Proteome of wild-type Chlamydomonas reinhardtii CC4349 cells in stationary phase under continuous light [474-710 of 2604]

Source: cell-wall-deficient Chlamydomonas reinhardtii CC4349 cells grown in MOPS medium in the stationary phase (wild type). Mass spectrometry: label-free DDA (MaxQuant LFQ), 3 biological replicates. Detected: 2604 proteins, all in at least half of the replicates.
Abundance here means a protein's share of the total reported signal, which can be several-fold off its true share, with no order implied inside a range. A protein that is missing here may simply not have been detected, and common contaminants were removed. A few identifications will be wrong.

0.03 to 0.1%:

| gene | protein |
| --- | --- |
| CHLRE_01g004900v5 | DJ-1/PfpI domain-containing protein |
| CHLRE_01g005150v5 | Aminotransferase class V domain-containing protein |
| CHLRE_01g007700v5 | Cytosol aminopeptidase domain-containing protein |
| CHLRE_01g016300v5 | EF-hand domain-containing protein |
| CHLRE_01g031100v5 | PDZ domain-containing protein |
| CHLRE_01g033550v5 | protein disulfide-isomerase |
| CHLRE_01g042800v5 | Divinyl chlorophyllide a 8-vinyl-reductase, chloroplastic |
| CHLRE_01g050100v5 | diaminopimelate decarboxylase |
| CHLRE_01g052100v5 | Large ribosomal subunit protein uL18c |
| CHLRE_02g088600v5 | ATP citrate synthase |
| CHLRE_02g091050v5 | Delta-aminolevulinic acid dehydratase |
| CHLRE_02g098450v5 | Elongation factor Tu, chloroplastic |
| CHLRE_02g143307v5 | Clp ATPase C-terminal domain-containing protein |
| CHLRE_02g145800v5 | Malate dehydrogenase |
| CHLRE_03g144847v5 | Pyruvate kinase |
| CHLRE_03g157700v5 | Uncharacterized protein |
| CHLRE_03g158750v5 | RNA helicase |
| CHLRE_03g164600v5 | Plasma membrane ATPase |
| CHLRE_03g190100v5 | Eukaryotic translation initiation factor 3 subunit B |
| CHLRE_03g199647v5 | RNA helicase |
| CHLRE_03g213537v5 | Nascent polypeptide-associated complex subunit beta |
| CHLRE_04g220200v5 | RCK N-terminal domain-containing protein |
| CHLRE_05g232150v5 | Glutamate dehydrogenase |
| CHLRE_05g233305v5 | Uncharacterized protein |
| CHLRE_05g234639v5 | T-complex protein 1 subunit delta |
| CHLRE_05g247450v5 | Rhodanese domain-containing protein |
| CHLRE_06g264300v5 | 30S ribosomal protein S15 |
| CHLRE_06g278750v5 | Uncharacterized protein |
| CHLRE_06g279150v5 | aspartate--tRNA ligase |
| CHLRE_06g293850v5 | Uncharacterized protein |
| CHLRE_06g295450v5 | Uncharacterized protein |
| CHLRE_06g298350v5 | Uncharacterized protein |
| CHLRE_07g316000v5 | Uncharacterized protein |
| CHLRE_07g319300v5 | Uncharacterized protein |
| CHLRE_07g325734v5 | Nucleoside diphosphate kinase |
| CHLRE_07g325746v5 | 60S ribosomal protein L38 |
| CHLRE_07g335400v5 | ABC transporter domain-containing protein |
| CHLRE_07g337650v5 | Pyruvate dehydrogenase E1 component subunit alpha |
| CHLRE_09g391023v5 | Serine/threonine-protein phosphatase |
| CHLRE_09g402515v5 | Amine oxidase |
| CHLRE_09g405500v5 | Uncharacterized protein |
| CHLRE_09g407700v5 | Uncharacterized protein |
| CHLRE_09g415800v5 | MI domain-containing protein |
| CHLRE_10g423650v5 | Large ribosomal subunit protein uL11c |
| CHLRE_10g465550v5 | Clp R domain-containing protein |
| CHLRE_11g468750v5 | DUF1499 domain-containing protein |
| CHLRE_11g477850v5 | Uncharacterized protein |
| CHLRE_11g478156v5 | Beta-adaptin appendage C-terminal subdomain domain-containing protein |
| CHLRE_11g481500v5 | Uncharacterized protein |
| CHLRE_12g489750v5 | Cilia- and flagella-associated protein 52 |
| CHLRE_12g495850v5 | 3-oxoacyl-[acyl-carrier-protein] reductase |
| CHLRE_12g498500v5 | PDZ domain-containing protein |
| CHLRE_12g508750v5 | Chlorophyll a-b binding protein, chloroplastic |
| CHLRE_12g529400v5 | 40S ribosomal protein S27 |
| CHLRE_12g544450v5 | Flagellar associated protein |
| CHLRE_13g573250v5 | Uncharacterized protein |
| CHLRE_13g603225v5 | AAA+ ATPase domain-containing protein |
| CHLRE_14g617900v5 | Uncharacterized protein |
| CHLRE_14g632775v5 | PCI domain-containing protein |
| CHLRE_14g633750v5 | TOG domain-containing protein |
| CHLRE_16g651750v5 | isoleucine--tRNA ligase |
| CHLRE_16g652550v5 | KOW domain-containing protein |
| CHLRE_16g659700v5 | Uncharacterized protein |
| CHLRE_16g665250v5 | Thylakoid membrane protein |
| CHLRE_16g679550v5 | Serpin domain-containing protein |
| CHLRE_16g682725v5 | Uncharacterized protein |
| CHLRE_16g689087v5 | Reticulon-like protein |
| CHLRE_17g712100v5 | monodehydroascorbate reductase (NADH) |
| CHLRE_17g721500v5 | Starch synthase, chloroplastic/amyloplastic |
| CHLRE_17g726750v5 | Phospho-2-dehydro-3-deoxyheptonate aldolase |
| CHLRE_17g727950v5 | 26S proteasome non-ATPase regulatory subunit 1 homolog |
| CHLRE_17g741450v5 | Uncharacterized protein |
| CHLRE_18g749497v5 | phosphoribosylamine--glycine ligase |
| CHLRE_24g755497v5 | Uncharacterized protein |
| CHLRE_36g759747v5 | Uncharacterized protein |
| Cre02.g080650.t1.2 |  |
| Cre06.g253350.t1.2 |  |
| Cre06.g275900.t1.2 |  |
| Cre07.g356350.t1.1 |  |
| Cre09.g396600.t1.1 |  |
| Cre12.g514850.t1.2 |  |
| YPTC1 | GTP-binding protein YPTC1 |
| YPTC6 | Ras-related protein YPTC6 |

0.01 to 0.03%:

| symbol | name |
| --- | --- |
| ALB3.2 | Inner membrane ALBINO3-like protein 2, chloroplastic |
| CFAP20 | Cilia- and flagella-associated protein 20 |
| CHLRE_01g000900v5 | Uncharacterized protein |
| CHLRE_01g010400v5 | Uncharacterized protein |
| CHLRE_01g016050v5 | MPN domain-containing protein |
| CHLRE_01g020350v5 | Uncharacterized protein |
| CHLRE_01g023350v5 | Peptidase M3A/M3B catalytic domain-containing protein |
| CHLRE_01g026450v5 | RRM domain-containing protein |
| CHLRE_01g027800v5 | V-type proton ATPase subunit H |
| CHLRE_01g035350v5 | enoyl-[acyl-carrier-protein] reductase |
| CHLRE_01g037850v5 | Lipoyl-binding domain-containing protein |
| CHLRE_01g050550v5 | Iron-binding zinc finger CDGSH type domain-containing protein |
| CHLRE_01g054850v5 | Uncharacterized protein |
| CHLRE_01g055420v5 | Serine/threonine-protein phosphatase 2A 55 kDa regulatory subunit B |
| CHLRE_01g071662v5 | Acetyl-coenzyme A synthetase |
| CHLRE_02g079550v5 | Dynamin-related GTPase |
| CHLRE_02g082250v5 | Homoserine kinase |
| CHLRE_02g084000v5 | Uncharacterized protein |
| CHLRE_02g088000v5 | Prohibitin |
| CHLRE_02g093450v5 | fructose-bisphosphate aldolase |
| CHLRE_02g097650v5 | Uncharacterized protein |
| CHLRE_02g108900v5 | EF-hand domain-containing protein |
| CHLRE_02g111450v5 | Uncharacterized protein |
| CHLRE_03g145127v5 | PLD phosphodiesterase domain-containing protein |
| CHLRE_03g145747v5 | Chorismate synthase |
| CHLRE_03g146247v5 | NADH dehydrogenase [ubiquinone] iron-sulfur protein 4, mitochondrial |
| CHLRE_03g146527v5 | glutamate-5-semialdehyde dehydrogenase |
| CHLRE_03g149100v5 | Citrate synthase |
| CHLRE_03g152150v5 | C2H2-type domain-containing protein |
| CHLRE_03g160450v5 | Katanin p80 WD40 repeat-containing subunit B1 homolog |
| CHLRE_03g161400v5 | Tryptophan synthase |
| CHLRE_03g171350v5 | Translocon Sec61/SecY plug domain-containing protein |
| CHLRE_03g175200v5 | Bacterial surface antigen (D15) domain-containing protein |
| CHLRE_03g177053v5 | TATA-binding protein interacting (TIP20) domain-containing protein |
| CHLRE_03g177350v5 | Uncharacterized protein |
| CHLRE_03g180800v5 | Histone deacetylase interacting domain-containing protein |
| CHLRE_03g182450v5 | Uncharacterized protein |
| CHLRE_03g189400v5 | serine--tRNA ligase |
| CHLRE_03g189950v5 | STI1 domain-containing protein |
| CHLRE_03g193850v5 | Succinate--CoA ligase [ADP-forming] subunit alpha, mitochondrial |
| CHLRE_03g194400v5 | Eukaryotic translation initiation factor 3 subunit I |
| CHLRE_03g196900v5 | Uncharacterized protein |
| CHLRE_03g198950v5 | PsbP C-terminal domain-containing protein |
| CHLRE_03g199535v5 | Low molecular mass early light-induced protein |
| CHLRE_03g199900v5 | eIF-4F 25 kDa subunit |
| CHLRE_03g204601v5 | Adenosine kinase |
| CHLRE_04g214502v5 | UDP-glucose 4-epimerase |
| CHLRE_04g214503v5 | 40S ribosomal protein S12 |
| CHLRE_04g216950v5 | beta-ketoacyl-[acyl-carrier-protein] synthase III |
| CHLRE_04g229700v5 | UTP--glucose-1-phosphate uridylyltransferase |
| CHLRE_05g237400v5 | diaminopimelate epimerase |
| CHLRE_06g249250v5 | Ribosomal protein eL8/eL30/eS12/Gadd45 domain-containing protein |
| CHLRE_06g250250v5 | V-type proton ATPase subunit C |
| CHLRE_06g254400v5 | fumarate hydratase |
| CHLRE_06g258733v5 | 2-isopropylmalate synthase |
| CHLRE_06g259850v5 | Uncharacterized protein |
| CHLRE_06g278239v5 | RRM domain-containing protein |
| CHLRE_06g280950v5 | Pyruvate kinase |
| CHLRE_06g283950v5 | Chlorophyll a-b binding protein, chloroplastic |
| CHLRE_06g284750v5 | Tr-type G domain-containing protein |
| CHLRE_06g293150v5 | Phosphoglycerate mutase |
| CHLRE_07g327400v5 | NADH:ubiquinone oxidoreductase 30kDa subunit domain-containing protein |
| CHLRE_07g328200v5 | PsbP C-terminal domain-containing protein |
| CHLRE_07g353450v5 | Acetyl-coenzyme A synthetase |
| CHLRE_08g372950v5 | 4-hydroxy-3-methylbut-2-enyl diphosphate reductase |
| CHLRE_08g378150v5 | Glucose-6-phosphate 1-dehydrogenase |
| CHLRE_09g391986v5 | Phospholipase A1 |
| CHLRE_09g394200v5 | FAS1 domain-containing protein |
| CHLRE_09g394450v5 | RanBD1 domain-containing protein |
| CHLRE_09g394550v5 | ribose-phosphate diphosphokinase |
| CHLRE_09g402775v5 | SPX domain-containing protein |
| CHLRE_09g403800v5 | Uncharacterized protein |
| CHLRE_09g405050v5 | Uncharacterized protein |
| CHLRE_09g406050v5 | CTP synthase |
| CHLRE_09g409350v5 | Uncharacterized protein |
| CHLRE_10g421600v5 | threonine--tRNA ligase |
| CHLRE_10g422600v5 | NADH dehydrogenase [ubiquinone] flavoprotein 1, mitochondrial |
| CHLRE_10g423500v5 | heme oxygenase (biliverdin-producing) |
| CHLRE_10g450400v5 | NADH:ubiquinone oxidoreductase 24 kD subunit |
| CHLRE_10g456000v5 | NAD(P)H dehydrogenase (quinone) |
| CHLRE_10g456050v5 | NAD(P)H dehydrogenase (quinone) |
| CHLRE_11g467547v5 | glutamate--tRNA ligase |
| CHLRE_11g467550v5 | Dihydroorotase, mitochondrial |
| CHLRE_11g468950v5 | Complex III subunit 9 |
| CHLRE_11g476550v5 | Enoyl reductase (ER) domain-containing protein |
| CHLRE_12g484000v5 | CoA carboxyltransferase N-terminal domain-containing protein |
| CHLRE_12g484250v5 | Dynein-1, subspecies f |
| CHLRE_12g489153v5 | 60S ribosomal protein L31 |
| CHLRE_12g492600v5 | FAS1 domain-containing protein |
| CHLRE_12g493250v5 | cGMP-dependent protein kinase |
| CHLRE_12g498550v5 | Magnesium-protoporphyrin IX methyltransferase C-terminal domain-containing protein |
| CHLRE_12g498950v5 | C2 domain-containing protein |
| CHLRE_12g500500v5 | Methyltransferase |
| CHLRE_12g503300v5 | phosphoribosylaminoimidazole carboxylase |
| CHLRE_12g508150v5 | Chromatin-remodelling complex ATPase ISWI2 |
| CHLRE_12g510400v5 | Uncharacterized protein |
| CHLRE_12g510450v5 | 40S ribosomal protein S28 |
| CHLRE_12g513150v5 | DEK-C domain-containing protein |
| CHLRE_12g515650v5 | Eukaryotic translation initiation factor 3 subunit K |
| CHLRE_12g517900v5 | Protein translocase subunit SecA |
| CHLRE_12g519300v5 | Uncharacterized protein |
| CHLRE_12g519350v5 | Prohibitin |
| CHLRE_12g520600v5 | Uncharacterized protein |
| CHLRE_12g523300v5 | Dolichyl-diphosphooligosaccharide--protein glycosyltransferase subunit 1 |
| CHLRE_12g529950v5 | MI domain-containing protein |
| CHLRE_12g534450v5 | Uncharacterized protein |
| CHLRE_12g543350v5 | S-(hydroxymethyl)glutathione dehydrogenase |
| CHLRE_12g544150v5 | Peptidyl-prolyl cis-trans isomerase |
| CHLRE_12g546050v5 | 1-deoxy-D-xylulose-5-phosphate reductoisomerase |
| CHLRE_12g549350v5 | Uncharacterized protein |
| CHLRE_12g549750v5 | non-specific serine/threonine protein kinase |
| CHLRE_12g553250v5 | Phosphofructokinase domain-containing protein |
| CHLRE_12g559450v5 | C2 domain-containing protein |
| CHLRE_12g560300v5 | RRM domain-containing protein |
| CHLRE_13g567850v5 | H/ACA ribonucleoprotein complex subunit |
| CHLRE_13g569850v5 | Ammonium transporter |
| CHLRE_13g583550v5 | Chloroplast vesicle-inducing protein in plastids 1 |
| CHLRE_13g588100v5 | Peptidyl-prolyl cis-trans isomerase |
| CHLRE_13g591200v5 | Histone H2B |
| CHLRE_13g603900v5 | phenylalanine--tRNA ligase |
| CHLRE_14g614900v5 | glutamine--tRNA ligase |
| CHLRE_14g616100v5 | FK506-binding protein |
| CHLRE_14g619100v5 | ATP-dependent Clp protease proteolytic subunit |
| CHLRE_14g619133v5 | Succinate dehydrogenase [ubiquinone] flavoprotein subunit, mitochondrial |
| CHLRE_14g619550v5 | Proteasome subunit alpha type-3 |
| CHLRE_16g651923v5 | prolycopene isomerase |
| CHLRE_16g663200v5 | cGMP-dependent protein kinase |
| CHLRE_16g666301v5 | 40S ribosomal protein S30 |
| CHLRE_16g672300v5 | HMG box domain-containing protein |
| CHLRE_16g676197v5 | 26S proteasome non-ATPase regulatory subunit 2 homolog |
| CHLRE_16g677500v5 | Adenylyl-sulfate kinase |
| CHLRE_16g690500v5 | H/ACA ribonucleoprotein complex subunit 2 |
| CHLRE_17g696250v5 | MI domain-containing protein |
| CHLRE_17g696300v5 | RING-type E3 ubiquitin transferase |
| CHLRE_17g697450v5 | Eukaryotic translation initiation factor 3 subunit L |
| CHLRE_17g701500v5 | DnaJ-like protein |
| CHLRE_17g701700v5 | Uncharacterized protein |
| CHLRE_17g705400v5 | Proteasome subunit alpha type |
| CHLRE_17g707900v5 | Uncharacterized protein |
| CHLRE_17g710150v5 | AAA+ ATPase domain-containing protein |
| CHLRE_17g722750v5 | Uncharacterized protein |
| CHLRE_17g728800v5 | Isopropylmalate dehydrogenase-like domain-containing protein |
| CHLRE_17g729150v5 | RRM domain-containing protein |
| CHLRE_17g743897v5 | thioredoxin-dependent peroxiredoxin |
| CHLRE_17g744147v5 | Uncharacterized protein |
| Cre01.g049950.t1.1 |  |
| Cre01.g051900.t1.2 |  |
| Cre05.g248450.t1.2 |  |
| Cre06.g251500.t1.2 |  |
| Cre06.g268600.t1.2 |  |
| Cre06.g307500.t1.1 |  |
| Cre09.g396300.t1.2 |  |
| Cre15.g638500.t1.2 |  |
| IFT27 | Intraflagellar transport protein 27 |